## Drosophila melanogaster SdhA (Succinate dehydrogenase [ubiquinone] flavoprotein subunit, mitochondrial)

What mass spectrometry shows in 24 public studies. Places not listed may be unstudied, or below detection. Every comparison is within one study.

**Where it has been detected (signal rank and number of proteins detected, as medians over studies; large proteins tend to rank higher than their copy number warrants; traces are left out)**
* flight muscle — no. 39 of 2200 (1 study)
* head — no. 120 of 4600 (4 studies, 95 to 180)
* whole body — no. 130 of 3100 (3 studies, 68 to 170)
* female reproductive tract — no. 120 of 1700 (1 study)
* larva — no. 280 of 5100 (2 studies, 190 to 370)
* testis — no. 310 of 5700 (1 study)
* midgut — no. 160 of 1400 (3 studies, 62 to 200)
* S2R+ cells — no. 290 of 4200 (1 study)
* prepupa — no. 500 of 6900 (1 study)
* trachea — no. 320 of 700 (1 study)
* embryo — no. 510 of 1600 (1 study)
* male accessory gland — no. 540 of 1500 (1 study)
* S2 cells — no. 600 of 1400 (1 study)
* S2 cells (Drosophila melanogaster with Cricket paralysis virus) — no. 650 of 1400 (1 study)

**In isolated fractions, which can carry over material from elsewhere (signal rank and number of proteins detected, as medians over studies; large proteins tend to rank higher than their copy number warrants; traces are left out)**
* brain, mitochondria — no. 110 of 2000 (1 study)
* L2-4 cells, membranes — no. 340 of 3900 (1 study)
* L2-4 cells, soluble nuclear extract — no. 390 of 3800 (1 study)
* ovarian somatic cells, chromatin — no. 200 of 690 (1 study)
* L2-4 cells, chromatin — no. 470 of 3400 (1 study)
* Kc167 cells, nucleus — no. 480 of 3600 (1 study)
* S2 cells, lipid droplets — no. 700 of 4100 (1 study)
* L2-4 cells, final pellet — no. 640 of 3300 (1 study)
* L2-4 cells, cytoplasm — no. 920 of 3300 (1 study)

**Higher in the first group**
* POLγ exonuclease-deficient mtDNA mutator vs tamas wild-type control, in fat body of third instar Drosophila melanogaster larvae: 2.4-fold (n=4)
* P. entomophila infection (16 h) vs uninfected, in dissected guts of adult female Drosophila melanogaster: 1.9-fold (n=5)

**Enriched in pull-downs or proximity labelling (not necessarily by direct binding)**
* formaldehyde crosslinked vs non-crosslinked, in oligo-dT polyA+ RNA pull-downs from Drosophila S2 cells: quantified only in FA (n=3)